Title: HexCer 18:2;O2/20:0

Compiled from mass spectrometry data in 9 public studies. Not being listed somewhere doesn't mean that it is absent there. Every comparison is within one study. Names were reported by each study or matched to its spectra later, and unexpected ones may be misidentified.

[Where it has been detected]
  blood plasma (Homo sapiens)	3 studies
  medulla (Mus musculus)	2 studies
  midbrain (Mus musculus)	2 studies
  pons (Mus musculus)	2 studies
  thalamus (Mus musculus)	2 studies
  melanoma xenograft tumor (Homo sapiens with Mus musculus)	1 study
  feces (Homo sapiens)	1 study
  cerebral cortex (Mus musculus)	1 study
  cerebellum (Mus musculus)	1 study
  hippocampus (Mus musculus)	1 study
  hypothalamus (Mus musculus)	1 study
  olfactory bulb (Mus musculus)	1 study
  basal ganglia (Mus musculus)	1 study
  blood plasma (Mus musculus)	1 study

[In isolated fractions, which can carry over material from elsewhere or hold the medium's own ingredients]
  kidney cortex, mitochondria (Rattus norvegicus)	1 study

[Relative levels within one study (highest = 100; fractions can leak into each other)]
  Mus musculus: cerebral cortex 100, basal ganglia 98, hypothalamus 90, midbrain 82, down to olfactory bulb 18

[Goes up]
  long-chain triglyceride ketogenic diet vs control diet, in A375 human melanoma xenograft tumors in mice: 1.7x (n=12)
  LCT-MCT ketogenic diet vs control diet, in A375 human melanoma xenograft tumors in mice: 1.6x (n=10)
  dnPI3K transgene (homozygous) vs non-transgenic, females, in ventricles of approximately 20-week-old female FVB/N mice: 2.4x (n=11)

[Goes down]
  streptozotocin-induced diabetes (16 weeks) vs non-diabetic vehicle, in blood plasma of adult male FVB/NJ mice: 3.2x (n=6)

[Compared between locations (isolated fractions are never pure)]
  cerebellum vs cerebral cortex, in brain regions of 92-week-old wild-type C57BL/6N mice: 3.1x lower (n=16)
  olfactory bulb vs cerebral cortex, in brain regions of 92-week-old wild-type C57BL/6N mice: 6.2x lower (n=15)